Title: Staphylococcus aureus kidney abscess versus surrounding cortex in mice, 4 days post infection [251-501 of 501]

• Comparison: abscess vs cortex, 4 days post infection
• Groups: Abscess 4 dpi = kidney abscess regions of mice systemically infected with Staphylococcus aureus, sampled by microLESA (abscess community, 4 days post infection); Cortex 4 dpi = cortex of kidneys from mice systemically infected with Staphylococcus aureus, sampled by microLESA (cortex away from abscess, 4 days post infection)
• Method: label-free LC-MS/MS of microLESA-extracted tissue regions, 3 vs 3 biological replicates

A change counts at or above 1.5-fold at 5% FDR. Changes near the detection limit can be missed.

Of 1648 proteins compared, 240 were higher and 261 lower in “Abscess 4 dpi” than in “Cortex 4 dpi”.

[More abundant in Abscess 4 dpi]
• Cfl1, Cofilin-1	3.6×, 3/3 agree
• H1-5, Histone H1.5	3.5×, 3/3 agree
• H3c2/H3c1/H3-3a/…, Histone H3.2	3.5×, 3/3 agree
• Nono, Non-POU domain-containing octamer-binding protein	3.5×, 2/2 agree
• Pdia6, Protein disulfide-isomerase A6	3.5×, 3/3 agree
• Serbp1, SERPINE1 mRNA-binding protein 1	3.5×, 3/3 agree
• Snd1, Staphylococcal nuclease domain-containing protein 1	3.5×, 3/3 agree
• Kctd12, BTB/POZ domain-containing protein KCTD12	3.4×, 3/3 agree
• Sh3kbp1, SH3 domain-containing kinase-binding protein 1	3.4×, 3/3 agree
• Hyou1, Hypoxia up-regulated protein 1	3.4×, 3/3 agree
• Tpr, Nucleoprotein TPR	3.3×, 3/3 agree
• Ftl1, Ferritin light chain 1	3.3×, 3/3 agree
• Cast, Calpastatin	3.2×, 3/3 agree
• Tapbp, Tapasin	3.2×, 2/2 agree
• Iqgap1, Ras GTPase-activating-like protein IQGAP1	3.2×, 3/3 agree
• Psmb10, Proteasome subunit beta type-10	3.2×, 3/3 agree
• Cnn2, Calponin-2	3.2×, 3/3 agree
• Diaph1, Protein diaphanous homolog 1	3.1×, 2/2 agree
• Lamtor1, Ragulator complex protein LAMTOR1	3.1×, 3/3 agree
• Zyx, Zyxin	3.1×, 3/3 agree
• Mbnl1, Muscleblind-like protein 1	3.1×, 2/2 agree
• Arpc4, Actin-related protein 2/3 complex subunit 4	3.1×, 3/3 agree
• Psma1, Proteasome subunit alpha type-1	3.1×, 3/3 agree
• Actr3, Actin-related protein 3	3×, 3/3 agree
• Tmsb10, Thymosin beta-10	3×, 3/3 agree
• Strn3, Striatin-3	3×, 2/2 agree
• Serpinh1, Serpin H1	3×, 3/3 agree
• Psmd11, 26S proteasome non-ATPase regulatory subunit 11	3×, 3/3 agree
• Ppid, Peptidyl-prolyl cis-trans isomerase D	3×, 2/2 agree
• H1-2, Histone H1.2	2.9×, 3/3 agree
• Grb2, Growth factor receptor-bound protein 2	2.9×, 2/2 agree
• Chmp4b, Charged multivesicular body protein 4b	2.9×, 3/3 agree
• Hnrnpa1, Heterogeneous nuclear ribonucleoprotein A1	2.9×, 3/3 agree
• Fgb, Fibrinogen beta chain	2.8×, 3/3 agree
• Rbbp4, Histone-binding protein RBBP4	2.8×, 3/3 agree
• Trim28, Transcription intermediary factor 1-beta	2.8×, 3/3 agree
• Septin9, Septin-9	2.8×, 3/3 agree
• Flna, Filamin-A	2.8×, 3/3 agree
• Efhd2, EF-hand domain-containing protein D2	2.8×, 3/3 agree
• Fn1, Fibronectin	2.8×, 3/3 agree
• Pfkp, ATP-dependent 6-phosphofructokinase, platelet type	2.8×, 3/3 agree
• Fgg, Fibrinogen gamma chain	2.8×, 3/3 agree
• Pds5a, Sister chromatid cohesion protein PDS5 homolog A	2.8×, 3/3 agree
• Sugt1, Protein SGT1 homolog	2.8×, 3/3 agree
• Hnrnpl, Heterogeneous nuclear ribonucleoprotein L	2.7×, 3/3 agree
• Cct8, T-complex protein 1 subunit theta	2.7×, 3/3 agree
• Stip1, Stress-induced-phosphoprotein 1	2.7×, 3/3 agree
• Tcof1, Treacle protein	2.6×, 3/3 agree
• Arpc5, Actin-related protein 2/3 complex subunit 5	2.6×, 3/3 agree
• Ddx19a, ATP-dependent RNA helicase DDX19A	2.6×, 3/3 agree
• Coro7, Coronin-7	2.6×, 3/3 agree
• Actr2, Actin-related protein 2	2.6×, 3/3 agree
• Phgdh, D-3-phosphoglycerate dehydrogenase	2.6×, 3/3 agree
• Prkcsh, Glucosidase 2 subunit beta	2.5×, 3/3 agree
• H2bc3, Histone H2B type 1-B	2.5×, 3/3 agree
• Raly, RNA-binding protein Raly	2.5×, 3/3 agree
• Dnm2, Dynamin-2	2.5×, 3/3 agree
• Capzb, F-actin-capping protein subunit beta	2.5×, 3/3 agree
• Lmnb1, Lamin-B1	2.5×, 3/3 agree
• Ranbp1, Ran-specific GTPase-activating protein	2.4×, 3/3 agree
• Srsf3, Serine/arginine-rich splicing factor 3	2.4×, 3/3 agree
• Akap12, A-kinase anchor protein 12	2.4×, 3/3 agree
• Fga, Fibrinogen alpha chain	2.4×, 3/3 agree
• Actg1, Actin, cytoplasmic 2	2.4×, 3/3 agree
• Eif2s1, Eukaryotic translation initiation factor 2 subunit 1	2.4×, 3/3 agree
• Nap1l1, Nucleosome assembly protein 1-like 1	2.3×, 3/3 agree
• Psmc1, 26S proteasome regulatory subunit 4	2.3×, 3/3 agree
• Tmpo, Lamina-associated polypeptide 2, isoforms beta/delta/epsilon/gamma	2.3×, 3/3 agree
• Qki, KH domain-containing RNA-binding protein QKI	2.3×, 3/3 agree
• Plg, Plasminogen	2.2×, 3/3 agree
• Hnrnph1, Heterogeneous nuclear ribonucleoprotein H	2.2×, 3/3 agree
• Nop56, Nucleolar protein 56	2.2×, 3/3 agree
• Psmc2, 26S proteasome regulatory subunit 7	2.2×, 3/3 agree
• Gpi, Glucose-6-phosphate isomerase	2.2×, 3/3 agree
• Arpc2, Actin-related protein 2/3 complex subunit 2	2.2×, 3/3 agree
• Ssb, Lupus La protein homolog	2.2×, 3/3 agree
• Cstb, Cystatin-B	2.1×, 3/3 agree
• Capza2, F-actin-capping protein subunit alpha-2	2×, 3/3 agree
• Ddi2, Protein DDI1 homolog 2	2×, 3/3 agree
• Msn, Moesin	2×, 3/3 agree
• Pdia3, Protein disulfide-isomerase A3	2×, 3/3 agree
• Pdia4, Protein disulfide-isomerase A4	2×, 3/3 agree
• Aldoa, Fructose-bisphosphate aldolase A	2×, 3/3 agree
• Ptma, Prothymosin alpha	1.9×, 3/3 agree
• Septin11, Septin-11	1.9×, 3/3 agree
• H2ax, Histone H2AX	1.7×, 3/3 agree
• Hspa5, Endoplasmic reticulum chaperone BiP	1.6×, 3/3 agree

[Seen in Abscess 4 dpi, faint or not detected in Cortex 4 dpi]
• Dok3, Docking protein 3	3/3 replicates
• Arhgap4, Rho GTPase activating protein 4	3/3 replicates
• Usp14, Ubiquitin carboxyl-terminal hydrolase 14	3/3 replicates
• Prkar1a, cAMP-dependent protein kinase type I-alpha regulatory subunit	3/3 replicates
• Rpl38, Large ribosomal subunit protein eL38	3/3 replicates
• Smc2, Structural maintenance of chromosomes protein 2	3/3 replicates

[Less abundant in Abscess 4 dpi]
• Lrpprc, Leucine-rich PPR motif-containing protein, mitochondrial	4.2×, 3/3 agree
• S100g, Protein S100-G	4.1×, 3/3 agree
• Myo6, Unconventional myosin-VI	4.1×, 3/3 agree
• Aldh7a1, Alpha-aminoadipic semialdehyde dehydrogenase	4.1×, 2/2 agree
• Sardh, Sarcosine dehydrogenase, mitochondrial	4.1×, 3/3 agree
• Ehhadh, Peroxisomal bifunctional enzyme	4.1×, 3/3 agree
• Aifm1, Apoptosis-inducing factor 1, mitochondrial	4.1×, 3/3 agree
• Prdx3, Thioredoxin-dependent peroxide reductase, mitochondrial	4.1×, 3/3 agree
• Slc25a5, ADP/ATP translocase 2	4.1×, 3/3 agree
• Cat, Catalase	4×, 3/3 agree
• Cubn, Cubilin	3.9×, 3/3 agree
• Cdh16, Cadherin-16	3.9×, 3/3 agree
• Acox1, Peroxisomal acyl-coenzyme A oxidase 1	3.9×, 3/3 agree
• Ndufa4, Cytochrome c oxidase subunit NDUFA4	3.9×, 3/3 agree
• Atp6v1d, V-type proton ATPase subunit D	3.9×, 3/3 agree
• Ugt3a2, UDP-glucuronosyltransferase 3A2	3.9×, 2/2 agree
• Amacr, Alpha-methylacyl-CoA racemase	3.9×, 2/2 agree
• Pls3, Plastin-3	3.9×, 3/3 agree
• Dcxr, L-xylulose reductase	3.8×, 3/3 agree
• Spr, Sepiapterin reductase	3.8×, 3/3 agree
• Hadha, Trifunctional enzyme subunit alpha, mitochondrial	3.8×, 3/3 agree
• Dlat, Dihydrolipoyllysine-residue acetyltransferase component of pyruvate dehydrogenase complex, mitochondrial	3.8×, 3/3 agree
• Lrp2, Low-density lipoprotein receptor-related protein 2	3.8×, 3/3 agree
• Vdac1, Non-selective voltage-gated ion channel VDAC1	3.8×, 3/3 agree
• Mccc1, Methylcrotonoyl-CoA carboxylase subunit alpha, mitochondrial	3.8×, 3/3 agree
• Pbld1, Phenazine biosynthesis-like domain-containing protein 1	3.7×, 3/3 agree
• Nit2, Omega-amidase NIT2	3.7×, 2/2 agree
• Fxyd2, Sodium/potassium-transporting ATPase subunit gamma	3.7×, 3/3 agree
• Hbb-b1, Hemoglobin subunit beta-1	3.7×, 3/3 agree
• Etfa, Electron transfer flavoprotein subunit alpha, mitochondrial	3.6×, 3/3 agree
• Fh, Fumarate hydratase, mitochondrial	3.6×, 3/3 agree
• Cox5b, Cytochrome c oxidase subunit 5B, mitochondrial	3.6×, 3/3 agree
• Pdhb, Pyruvate dehydrogenase E1 component subunit beta, mitochondrial	3.6×, 3/3 agree
• Gipc2, PDZ domain-containing protein GIPC2	3.6×, 3/3 agree
• Kyat3, Kynurenine--oxoglutarate transaminase 3	3.6×, 2/2 agree
• Cth, Cystathionine gamma-lyase	3.6×, 3/3 agree
• Aco2, Aconitate hydratase, mitochondrial	3.6×, 3/3 agree
• Ndufs6, NADH dehydrogenase [ubiquinone] iron-sulfur protein 6, mitochondrial	3.5×, 2/2 agree
• Gk, Glycerol kinase	3.5×, 3/3 agree
• Idh3a, Isocitrate dehydrogenase [NAD] subunit alpha, mitochondrial	3.4×, 3/3 agree
• Acad10, Acyl-CoA dehydrogenase family member 10	3.4×, 2/2 agree
• Atox1, Copper transport protein ATOX1	3.4×, 3/3 agree
• Dlst, Dihydrolipoyllysine-residue succinyltransferase component of 2-oxoglutarate dehydrogenase complex, mitochondrial	3.4×, 3/3 agree
• Acaa2, 3-ketoacyl-CoA thiolase, mitochondrial	3.4×, 3/3 agree
• Col4a2, Collagen alpha-2(IV) chain	3.4×, 3/3 agree
• Kynu, Kynureninase	3.4×, 2/2 agree
• Atp6v1h, V-type proton ATPase subunit H	3.3×, 3/3 agree
• Aadat, Kynurenine/alpha-aminoadipate aminotransferase, mitochondrial	3.3×, 3/3 agree
• Ank3, Ankyrin-3	3.3×, 3/3 agree
• Atp1a1, Sodium/potassium-transporting ATPase subunit alpha-1	3.3×, 3/3 agree
• Gstm1, Glutathione S-transferase Mu 1	3.3×, 3/3 agree
• Mthfd1, C-1-tetrahydrofolate synthase, cytoplasmic	3.3×, 3/3 agree
• Uqcrfs1, Cytochrome b-c1 complex subunit Rieske, mitochondrial	3.3×, 3/3 agree
• Got2, Aspartate aminotransferase, mitochondrial	3.3×, 3/3 agree
• Echs1, Enoyl-CoA hydratase, mitochondrial	3.3×, 3/3 agree
• Cryz, Quinone oxidoreductase	3.3×, 3/3 agree
• Ldhb, L-lactate dehydrogenase B chain	3.2×, 3/3 agree
• Vwa8, von Willebrand factor A domain-containing protein 8	3.2×, 2/2 agree
• Cbr1, Carbonyl reductase [NADPH] 1	3.2×, 3/3 agree
• Aldh1l1, Cytosolic 10-formyltetrahydrofolate dehydrogenase	3.2×, 3/3 agree
• Rida, 2-iminobutanoate/2-iminopropanoate deaminase	3.2×, 3/3 agree
• Hsd17b10, 3-hydroxyacyl-CoA dehydrogenase type-2	3.2×, 3/3 agree
• Bdh2, Dehydrogenase/reductase SDR family member 6	3.2×, 3/3 agree
• Ighm, Immunoglobulin heavy constant mu	3.2×, 3/3 agree
• Grhpr, Glyoxylate reductase/hydroxypyruvate reductase	3.2×, 3/3 agree
• Ndufs3, NADH dehydrogenase [ubiquinone] iron-sulfur protein 3, mitochondrial	3.2×, 3/3 agree
• Cpt2, Carnitine O-palmitoyltransferase 2, mitochondrial	3.2×, 2/2 agree
• Ndufs4, NADH dehydrogenase [ubiquinone] iron-sulfur protein 4, mitochondrial	3.2×, 3/3 agree
• Immt, MICOS complex subunit Mic60	3.1×, 3/3 agree
• Atp5f1a, ATP synthase F(1) complex subunit alpha, mitochondrial	3.1×, 3/3 agree
• Lrg1, Leucine-rich HEV glycoprotein	3.1×, 3/3 agree
• Oplah, 5-oxoprolinase	3.1×, 3/3 agree
• Atp5f1b, ATP synthase F(1) complex catalytic subunit beta, mitochondrial	3.1×, 3/3 agree
• Myh10, Myosin-10	3.1×, 3/3 agree
• Fah, Fumarylacetoacetase	3.1×, 3/3 agree
• Trap1, Heat shock protein 75 kDa, mitochondrial	3.1×, 3/3 agree
• Cox5a, Cytochrome c oxidase subunit 5A, mitochondrial	3×, 3/3 agree
• Aldh9a1, 4-trimethylaminobutyraldehyde dehydrogenase	3×, 3/3 agree
• Mpp1, 55 kDa erythrocyte membrane protein	3×, 3/3 agree
• Cisd1, CDGSH iron-sulfur domain-containing protein 1	3×, 3/3 agree
• Atp5pb, ATP synthase peripheral stalk subunit b, mitochondrial	3×, 3/3 agree
• Abhd14b, Putative protein-lysine deacylase ABHD14B	3×, 3/3 agree
• Slc25a3, Solute carrier family 25 member 3	3×, 3/3 agree
• Ces2c, Acylcarnitine hydrolase	2.9×, 3/3 agree
• Eea1, Early endosome antigen 1	2.9×, 3/3 agree
• Hibadh, 3-hydroxyisobutyrate dehydrogenase, mitochondrial	2.9×, 3/3 agree
• Atp5pd, ATP synthase peripheral stalk subunit d, mitochondrial	2.9×, 3/3 agree
• Pter, N-acetyltaurine hydrolase	2.9×, 2/2 agree
• Cycs, Cytochrome c, somatic	2.9×, 3/3 agree
• Khk, Ketohexokinase	2.8×, 3/3 agree
• Synpo, Synaptopodin	2.8×, 3/3 agree
• Akr1a1, Aldo-keto reductase family 1 member A1	2.8×, 3/3 agree
• Idh1, Isocitrate dehydrogenase [NADP] cytoplasmic	2.8×, 3/3 agree
• Cs, Citrate synthase, mitochondrial	2.8×, 3/3 agree
• Fmo1, Flavin-containing monooxygenase 1	2.7×, 3/3 agree
• Suclg1, Succinate--CoA ligase [ADP/GDP-forming] subunit alpha, mitochondrial	2.7×, 3/3 agree
• Aldh4a1, Delta-1-pyrroline-5-carboxylate dehydrogenase, mitochondrial	2.7×, 3/3 agree
• Pzp, Pregnancy zone protein	2.7×, 3/3 agree
• Atp5mf, ATP synthase F(0) complex subunit f, mitochondrial	2.7×, 3/3 agree
• Sncg, Gamma-synuclein	2.7×, 3/3 agree
• Erlin2, Erlin-2	2.7×, 3/3 agree
• Acy3, N-acyl-aromatic-L-amino acid amidohydrolase (carboxylate-forming)	2.7×, 3/3 agree
• Ddah1, N(G),N(G)-dimethylarginine dimethylaminohydrolase 1	2.7×, 3/3 agree
• Krt7, Keratin, type II cytoskeletal 7	2.6×, 3/3 agree
• Oat, Ornithine aminotransferase, mitochondrial	2.6×, 3/3 agree
• Lin7c, Protein lin-7 homolog C	2.6×, 3/3 agree
• Folh1, Glutamate carboxypeptidase 2	2.6×, 3/3 agree
• Mylk, Myosin light chain kinase, smooth muscle	2.6×, 3/3 agree
• Epb41, Protein 4.1	2.6×, 3/3 agree
• Gpx1, Glutathione peroxidase 1	2.6×, 3/3 agree
• Cda, Cytidine deaminase	2.5×, 3/3 agree
• Nherf1, Na(+)/H(+) exchange regulatory cofactor NHE-RF1	2.5×, 3/3 agree
• Sorbs2, Sorbin and SH3 domain-containing protein 2	2.5×, 3/3 agree
• Shmt1, Serine hydroxymethyltransferase, cytosolic	2.5×, 3/3 agree
• Eci2, Enoyl-CoA delta isomerase 2	2.5×, 3/3 agree
• Chchd3, MICOS complex subunit Mic19	2.5×, 3/3 agree
• Acat1, Acetyl-CoA acetyltransferase, mitochondrial	2.5×, 3/3 agree
• Isoc1, Isochorismatase domain-containing protein 1	2.5×, 3/3 agree
• Sod2, Superoxide dismutase [Mn], mitochondrial	2.5×, 3/3 agree
• Tmt1a, Thiol methyltransferase 1A1	2.5×, 3/3 agree
• Dld, Dihydrolipoyl dehydrogenase, mitochondrial	2.5×, 3/3 agree
• Suclg2, Succinate--CoA ligase [GDP-forming] subunit beta, mitochondrial	2.5×, 3/3 agree
• Akr1c21, Aldo-keto reductase family 1 member C21	2.4×, 3/3 agree
• Aldh3a2, Aldehyde dehydrogenase family 3 member A2	2.4×, 3/3 agree
• Gatd3, Glutamine amidotransferase-like class 1 domain-containing protein 3, mitochondrial	2.4×, 3/3 agree
• Snca, Alpha-synuclein	2.4×, 3/3 agree
• Mdh2, Malate dehydrogenase, mitochondrial	2.4×, 3/3 agree
• Pygb, Glycogen phosphorylase, brain form	2.4×, 3/3 agree
• Nherf2, Na(+)/H(+) exchange regulatory cofactor NHE-RF2	2.4×, 3/3 agree
• Tufm, Elongation factor Tu, mitochondrial	2.4×, 3/3 agree
• Atp5mk, ATP synthase F(0) complex subunit k, mitochondrial	2.3×, 3/3 agree
• Idh2, Isocitrate dehydrogenase [NADP], mitochondrial	2.3×, 3/3 agree
• Cyb5a, Cytochrome b5	2.3×, 3/3 agree
• Ndufb3, NADH dehydrogenase [ubiquinone] 1 beta subcomplex subunit 3	2.3×, 3/3 agree
• Ndrg1, Protein NDRG1	2.3×, 3/3 agree
• Ndufb5, NADH dehydrogenase [ubiquinone] 1 beta subcomplex subunit 5, mitochondrial	2.3×, 3/3 agree
• Etfb, Electron transfer flavoprotein subunit beta	2.3×, 3/3 agree
• Atp6v1e1, V-type proton ATPase subunit E 1	2.3×, 3/3 agree
• Iqgap2, Ras GTPase-activating-like protein IQGAP2	2.3×, 3/3 agree
• Col6a3, Collagen alpha-3(VI) chain	2.3×, 3/3 agree
• Atp5mg, ATP synthase F(0) complex subunit g, mitochondrial	2.2×, 3/3 agree
• Hspe1, 10 kDa heat shock protein, mitochondrial	2.2×, 3/3 agree
• Phb2, Prohibitin-2	2.2×, 3/3 agree
• Atp5f1d, ATP synthase F(1) complex subunit delta, mitochondrial	2.1×, 3/3 agree
• Prdx2, Peroxiredoxin-2	2.1×, 3/3 agree
• Pdha1, Pyruvate dehydrogenase E1 component subunit alpha, somatic form, mitochondrial	2.1×, 3/3 agree
• Papss2, Bifunctional 3'-phosphoadenosine 5'-phosphosulfate synthase 2	2.1×, 3/3 agree
• Shmt2, Serine hydroxymethyltransferase, mitochondrial	2.1×, 3/3 agree
• Sptbn1, Spectrin beta chain, non-erythrocytic 1	2.1×, 3/3 agree
• Eci1, Enoyl-CoA delta isomerase 1, mitochondrial	2×, 3/3 agree
• Uqcrc2, Cytochrome b-c1 complex subunit 2, mitochondrial	2×, 3/3 agree
• Sptan1, Spectrin alpha chain, non-erythrocytic 1	2×, 3/3 agree
• Hsd17b4, Peroxisomal multifunctional enzyme type 2	1.9×, 3/3 agree
• Atp6v1c1, V-type proton ATPase subunit C 1	1.9×, 3/3 agree
• Hspd1, 60 kDa heat shock protein, mitochondrial	1.9×, 3/3 agree
• Hba, Hemoglobin subunit alpha	1.9×, 3/3 agree
• Hp, Haptoglobin	1.8×, 3/3 agree
• Uqcrb, Cytochrome b-c1 complex subunit 7	1.8×, 3/3 agree